Title: Protein inventory of human K-562 leukaemia cells pooled across mitomycin C and decarbamoyl mitomycin C treatments (1 to 289 of 1159)

K-562 is a human chronic myeloid leukaemia line with erythroid features and mutant TP53. These cells were analysed untreated or after exposure to mitomycin C or its analogue 10-decarbamoyl mitomycin C. Both drugs alkylate DNA and form interstrand crosslinks. All conditions are combined here to give a general picture of the cells' protein content, measured by label-free spectral counting.

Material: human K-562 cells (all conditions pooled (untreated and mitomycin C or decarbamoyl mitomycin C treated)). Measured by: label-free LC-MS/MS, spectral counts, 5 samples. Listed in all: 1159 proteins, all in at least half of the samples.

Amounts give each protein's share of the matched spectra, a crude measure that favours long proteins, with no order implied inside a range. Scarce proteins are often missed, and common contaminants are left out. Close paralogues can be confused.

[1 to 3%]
gene,protein name
ACTG1,"Actin, cytoplasmic 2"
ANXA1,Annexin A1
CLTC,Clathrin heavy chain 1
EEF1A1,Elongation factor 1-alpha 1
H2AX,Histone H2AX
TUBB,Tubulin beta chain

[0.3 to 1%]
gene name,description
ANXA2,Annexin A2
ATP5F1A,"ATP synthase F(1) complex subunit alpha, mitochondrial"
ATP5F1B,"ATP synthase F(1) complex subunit beta, mitochondrial"
BLVRB,Flavin reductase (NADPH)
CANX,Calnexin
CCT2,T-complex protein 1 subunit beta
CCT4,T-complex protein 1 subunit delta
CCT7,T-complex protein 1 subunit eta
CLIC1,Chloride intracellular channel protein 1
COMT,Catechol O-methyltransferase
DHX9,ATP-dependent RNA helicase A
EEF2,Elongation factor 2
EIF4A1,Eukaryotic initiation factor 4A-I
ENO1,Alpha-enolase
EPRS1,Bifunctional glutamate/proline--tRNA ligase
FASN,Fatty acid synthase
FSCN1,Fascin
GANAB,Neutral alpha-glucosidase AB
GARS1,Glycine--tRNA ligase
GART,Trifunctional purine biosynthetic protein adenosine-3
H4C1,Histone H4
HADHA,"Trifunctional enzyme subunit alpha, mitochondrial"
HNRNPA2B1,Heterogeneous nuclear ribonucleoproteins A2/B1
HNRNPF,Heterogeneous nuclear ribonucleoprotein F
HNRNPK,Heterogeneous nuclear ribonucleoprotein K
HNRNPU,Heterogeneous nuclear ribonucleoprotein U
HSP90AB1,Heat shock protein HSP 90-beta
HSP90B1,Endoplasmin
HSPA1A/HSPA1B,Heat shock 70 kDa protein 1A
HSPA5,Endoplasmic reticulum chaperone BiP
HSPA8,Heat shock cognate 71 kDa protein
HSPA9,"Stress-70 protein, mitochondrial"
HSPB1,Heat shock protein beta-1
HSPD1,"60 kDa heat shock protein, mitochondrial"
HYOU1,Hypoxia up-regulated protein 1
LONP1,"Lon protease homolog, mitochondrial"
LRPPRC,"Leucine-rich PPR motif-containing protein, mitochondrial"
MARS1,"Methionine--tRNA ligase, cytoplasmic"
MYH9,Myosin-9
P4HB,Protein disulfide-isomerase
PDIA3,Protein disulfide-isomerase A3
PHB1,Prohibitin 1
PKM,Pyruvate kinase PKM
PPP1CA,Serine/threonine-protein phosphatase PP1-alpha catalytic subunit
PRKDC,DNA-dependent protein kinase catalytic subunit
RACK1,Small ribosomal subunit protein RACK1
RPN1,Dolichyl-diphosphooligosaccharide--protein glycosyltransferase subunit 1
RPN2,Dolichyl-diphosphooligosaccharide--protein glycosyltransferase subunit 2
SERPINH1,Serpin H1
SND1,Staphylococcal nuclease domain-containing protein 1
TLN1,Talin-1
TPP1,Tripeptidyl-peptidase 1
TUFM,"Elongation factor Tu, mitochondrial"
UQCRC1,"Cytochrome b-c1 complex subunit 1, mitochondrial"
VDAC1,Non-selective voltage-gated ion channel VDAC1
VDAC2,Non-selective voltage-gated ion channel VDAC2
VDAC3,Non-selective voltage-gated ion channel VDAC3

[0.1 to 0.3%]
gene,name
AARS1,"Alanine--tRNA ligase, cytoplasmic"
ACADM,"Medium-chain specific acyl-CoA dehydrogenase, mitochondrial"
ACLY,ATP-citrate synthase
ADH5,Alcohol dehydrogenase class-3
ANP32E,Acidic leucine-rich nuclear phosphoprotein 32 family member E
ANXA11,Annexin A11
ANXA5,Annexin A5
ANXA6,Annexin A6
AP2B1,AP-2 complex subunit beta
APRT,Adenine phosphoribosyltransferase
ARF1,ADP-ribosylation factor 1
ARF4,ADP-ribosylation factor 4
ATAD3A,ATPase family AAA domain-containing protein 3A
ATIC,Bifunctional purine biosynthesis protein ATIC
ATP1A1,Sodium/potassium-transporting ATPase subunit alpha-1
ATP5PO,"ATP synthase peripheral stalk subunit OSCP, mitochondrial"
C1QBP,"Complement component 1 Q subcomponent-binding protein, mitochondrial"
CAD,Multifunctional protein CAD
CALR,Calreticulin
CCT3,T-complex protein 1 subunit gamma
CCT5,T-complex protein 1 subunit epsilon
CCT6A,T-complex protein 1 subunit zeta
CCT8,T-complex protein 1 subunit theta
CFL1,Cofilin-1
CKB,Creatine kinase B-type
COPA,Coatomer subunit alpha
COPB2,Coatomer subunit beta'
COPG1,Coatomer subunit gamma-1
COX5A,"Cytochrome c oxidase subunit 5A, mitochondrial"
CYC1,"Cytochrome c1, heme protein, mitochondrial"
DARS1,"Aspartate--tRNA ligase, cytoplasmic"
DDOST,Dolichyl-diphosphooligosaccharide--protein glycosyltransferase 48 kDa subunit
DDX21,Nucleolar RNA helicase 2
DDX39B,Spliceosome RNA helicase DDX39B
DDX3X,ATP-dependent RNA helicase DDX3X
DLAT,"Dihydrolipoyllysine-residue acetyltransferase component of pyruvate dehydrogenase complex, mitochondrial"
DLD,"Dihydrolipoyl dehydrogenase, mitochondrial"
DYNC1H1,Cytoplasmic dynein 1 heavy chain 1
ECHS1,"Enoyl-CoA hydratase, mitochondrial"
EEF1G,Elongation factor 1-gamma
EFTUD2,116 kDa U5 small nuclear ribonucleoprotein component
EIF4A3,Eukaryotic initiation factor 4A-III
EIF5A,Eukaryotic translation initiation factor 5A-1
ESYT1,Extended synaptotagmin-1
ETFA,"Electron transfer flavoprotein subunit alpha, mitochondrial"
FBL,rRNA 2'-O-methyltransferase fibrillarin
FERMT3,Fermitin family homolog 3
FLNA,Filamin-A
G6PD,Glucose-6-phosphate 1-dehydrogenase
GAPDH,Glyceraldehyde-3-phosphate dehydrogenase
GCN1,Stalled ribosome sensor GCN1
GFPT1,Glutamine--fructose-6-phosphate aminotransferase [isomerizing] 1
GMPS,GMP synthase [glutamine-hydrolyzing]
GSTP1,Glutathione S-transferase P
H1-4/H1-3/H1-2,Histone H1.4
H2BC12L/H2BC5/H2BC4/…,Histone H2B type F-S
H3-3A,Histone H3.3
HADHB,"Trifunctional enzyme subunit beta, mitochondrial"
HMGA1,High mobility group protein HMG-I/HMG-Y
HNRNPA1,Heterogeneous nuclear ribonucleoprotein A1
HNRNPA3,Heterogeneous nuclear ribonucleoprotein A3
HNRNPC,Heterogeneous nuclear ribonucleoproteins C1/C2
HNRNPH1,Heterogeneous nuclear ribonucleoprotein H
HNRNPH3,Heterogeneous nuclear ribonucleoprotein H3
HNRNPL,Heterogeneous nuclear ribonucleoprotein L
HNRNPM,Heterogeneous nuclear ribonucleoprotein M
HNRNPR,Heterogeneous nuclear ribonucleoprotein R
HSD17B10,3-hydroxyacyl-CoA dehydrogenase type-2
HSP90AA1,Heat shock protein HSP 90-alpha
HSPA4,Heat shock 70 kDa protein 4
HSPH1,Heat shock protein 105 kDa
IARS1,"Isoleucine--tRNA ligase, cytoplasmic"
IDH2,"Isocitrate dehydrogenase [NADP], mitochondrial"
IGF2BP1,Insulin-like growth factor 2 mRNA-binding protein 1
IMMT,MICOS complex subunit MIC60
IMPDH2,Inosine-5'-monophosphate dehydrogenase 2
KPNB1,Importin subunit beta-1
KRT18,"Keratin, type I cytoskeletal 18"
KRT19,"Keratin, type I cytoskeletal 19"
KRT8,"Keratin, type II cytoskeletal 8"
LCP1,Plastin-2
LGALS1,Galectin-1
LMNA,Prelamin-A/C
LMNB1,Lamin-B1
LRRC59,Leucine-rich repeat-containing protein 59
MACROH2A1,Core histone macro-H2A.1
MATR3,Matrin-3
MCM2,DNA replication licensing factor MCM2
MCM3,DNA replication licensing factor MCM3
MCM4,DNA replication licensing factor MCM4
MCM6,DNA replication licensing factor MCM6
MCM7,DNA replication licensing factor MCM7
MDH2,"Malate dehydrogenase, mitochondrial"
MSN,Moesin
MTCH2,Mitochondrial carrier homolog 2
MYH10,Myosin-10
NAMPT,Nicotinamide phosphoribosyltransferase
NARS1,"Asparagine--tRNA ligase, cytoplasmic"
NCL,Nucleolin
NDUFS1,"NADH-ubiquinone oxidoreductase 75 kDa subunit, mitochondrial"
NDUFS3,"NADH dehydrogenase [ubiquinone] iron-sulfur protein 3, mitochondrial"
NOP56,Nucleolar protein 56
NPM1,Nucleophosmin
NUP210,Nuclear pore membrane glycoprotein 210
PA2G4,Proliferation-associated protein 2G4
PAICS,Bifunctional phosphoribosylaminoimidazole carboxylase/phosphoribosylaminoimidazole succinocarboxamide synthetase
PCBP1,Poly(rC)-binding protein 1
PDCD6,Programmed cell death protein 6
PDCD6IP,Programmed cell death 6-interacting protein
PDIA4,Protein disulfide-isomerase A4
PFN1,Profilin-1
PGD,"6-phosphogluconate dehydrogenase, decarboxylating"
PGK1,Phosphoglycerate kinase 1
PHB2,Prohibitin-2
PHGDH,D-3-phosphoglycerate dehydrogenase
PPIA,Peptidyl-prolyl cis-trans isomerase A
PPP2R1A,Serine/threonine-protein phosphatase 2A 65 kDa regulatory subunit A alpha isoform
PRDX6,Peroxiredoxin-6
PRPF8,Pre-mRNA-processing-splicing factor 8
PSAP,Prosaposin
PSMD1,26S proteasome non-ATPase regulatory subunit 1
PSMD2,26S proteasome non-ATPase regulatory subunit 2
PTBP1,Polypyrimidine tract-binding protein 1
RAN,GTP-binding nuclear protein Ran
RAP1B,Ras-related protein Rap-1b
RARS1,"Arginine--tRNA ligase, cytoplasmic"
RHOC,Rho-related GTP-binding protein RhoC
RNH1,Ribonuclease inhibitor
RNPEP,Aminopeptidase B
RPL18,Large ribosomal subunit protein eL18
RPL18A,Large ribosomal subunit protein eL20
RPL3,Large ribosomal subunit protein uL3
RPL4,Large ribosomal subunit protein uL4
RPL6,Large ribosomal subunit protein eL6
RPL7,Large ribosomal subunit protein uL30
RPL7A,Large ribosomal subunit protein eL8
RPL9,Large ribosomal subunit protein uL6
RPLP0,Large ribosomal subunit protein uL10
RPLP2,Large ribosomal subunit protein P2
RPS11,Small ribosomal subunit protein uS17
RPS2,Small ribosomal subunit protein uS5
RPS23,Small ribosomal subunit protein uS12
RPS3A,Small ribosomal subunit protein eS1
RPS4X,"Small ribosomal subunit protein eS4, X isoform"
RPS5,Small ribosomal subunit protein uS7
RPS8,Small ribosomal subunit protein eS8
RPSA,Small ribosomal subunit protein uS2
RUVBL1,RuvB-like 1
SAMM50,Sorting and assembly machinery component 50 homolog
SARS1,"Serine--tRNA ligase, cytoplasmic"
SDHA,"Succinate dehydrogenase [ubiquinone] flavoprotein subunit, mitochondrial"
SF3B3,Splicing factor 3B subunit 3
SFPQ,"Splicing factor, proline- and glutamine-rich"
SHMT2,"Serine hydroxymethyltransferase, mitochondrial"
SLC25A13,"Electrogenic aspartate/glutamate antiporter SLC25A13, mitochondrial"
SLC25A5,ADP/ATP translocase 2
SLC3A2,Amino acid transporter heavy chain SLC3A2
SNRNP200,U5 small nuclear ribonucleoprotein 200 kDa helicase
SSB,Lupus La protein
SSBP1,"Single-stranded DNA-binding protein, mitochondrial"
STAT5A,Signal transducer and activator of transcription 5A
STOML2,"Stomatin-like protein 2, mitochondrial"
TARS1,"Threonine--tRNA ligase 1, cytoplasmic"
TCP1,T-complex protein 1 subunit alpha
TFRC,Transferrin receptor protein 1
TGM2,Protein-glutamine gamma-glutamyltransferase 2
TNPO1,Transportin-1
TRAP1,"Heat shock protein 75 kDa, mitochondrial"
TRIM28,Transcription intermediary factor 1-beta
TUBB4B,Tubulin beta-4B chain
TUBB6,Tubulin beta-6 chain
UBA1,Ubiquitin-like modifier-activating enzyme 1
UBR4,E3 ubiquitin-protein ligase UBR4
UQCRC2,"Cytochrome b-c1 complex subunit 2, mitochondrial"
VARS1,Valine--tRNA ligase
VIM,Vimentin
VPS35,Vacuolar protein sorting-associated protein 35
WARS1,"Tryptophan--tRNA ligase, cytoplasmic"
WDR1,WD repeat-containing protein 1
XPO1,Exportin-1
XRCC6,X-ray repair cross-complementing protein 6
YARS1,"Tyrosine--tRNA ligase, cytoplasmic"
YWHAZ,14-3-3 protein zeta/delta

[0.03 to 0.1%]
gene,protein name
ACO2,"Aconitate hydratase, mitochondrial"
ACSM3,"Acyl-coenzyme A synthetase ACSM3, mitochondrial"
AIFM1,"Apoptosis-inducing factor 1, mitochondrial"
ANXA3,Annexin A3
ANXA7,Annexin A7
ATP2A3,Sarcoplasmic/endoplasmic reticulum calcium ATPase 3
CRKL,Crk-like protein
CS,"Citrate synthase, mitochondrial"
CSE1L,Exportin-2
DDX17,Probable ATP-dependent RNA helicase DDX17
DDX39A,ATP-dependent RNA helicase DDX39A
DIAPH1,Protein diaphanous homolog 1
DNM2,Dynamin-2
EIF3B,Eukaryotic translation initiation factor 3 subunit B
ETFB,Electron transfer flavoprotein subunit beta
GNAI2,Guanine nucleotide-binding protein G(i) subunit alpha-2
HNRNPUL2,Heterogeneous nuclear ribonucleoprotein U-like protein 2
HSD17B4,Peroxisomal multifunctional enzyme type 2
IARS2,"Isoleucine--tRNA ligase, mitochondrial"
LARS1,"Leucine--tRNA ligase, cytoplasmic"
NNT,"NAD(P) transhydrogenase, mitochondrial"
NONO,Non-POU domain-containing octamer-binding protein
PABPC1,Polyadenylate-binding protein 1
PCK2,"Phosphoenolpyruvate carboxykinase [GTP], mitochondrial"
PDIA6,Protein disulfide-isomerase A6
PRDX3,"Thioredoxin-dependent peroxide reductase, mitochondrial"
PRDX4,Peroxiredoxin-4
PRDX5,"Peroxiredoxin-5, mitochondrial"
PSAT1,Phosphoserine aminotransferase
PSMD13,26S proteasome non-ATPase regulatory subunit 13
PSMD3,26S proteasome non-ATPase regulatory subunit 3
PSMD5,26S proteasome non-ATPase regulatory subunit 5
RHOG,Rho-related GTP-binding protein RhoG
RPL12,Large ribosomal subunit protein uL11
RPS3,Small ribosomal subunit protein uS3
RUVBL2,RuvB-like 2
SSR4,Translocon-associated protein subunit delta
UPF1,Regulator of nonsense transcripts 1
USP5,Ubiquitin carboxyl-terminal hydrolase 5
VAT1,Synaptic vesicle membrane protein VAT-1 homolog
VCP,Transitional endoplasmic reticulum ATPase
XPO5,Exportin-5
YWHAB,14-3-3 protein beta/alpha

Flavin reductase (BLVRB) and protein 4.1 (EPB41), both characteristic of red-cell lineages, fit the erythroleukaemic origin of K-562. The top of the list is otherwise shared by most cultured cells: tubulin, actin, clathrin, translation elongation factors, ER and mitochondrial chaperones, and ATP synthase. Untreated and drug-treated cells are pooled, so the ranking reflects a mix of states and not resting cells alone.